## NCU09014 Cleavage and polyadenylation specificity factor subunit 5 in Neurospora crassa

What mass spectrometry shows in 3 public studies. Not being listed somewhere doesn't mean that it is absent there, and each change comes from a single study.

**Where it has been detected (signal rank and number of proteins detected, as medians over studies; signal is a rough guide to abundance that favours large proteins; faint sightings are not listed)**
  cultured cells [no. 850 of 3200 (2 studies, 690 to 1000)]
  conidia [no. 1000 of 3600 (1 study)]
  mycelium [no. 1200 of 3600 (1 study)]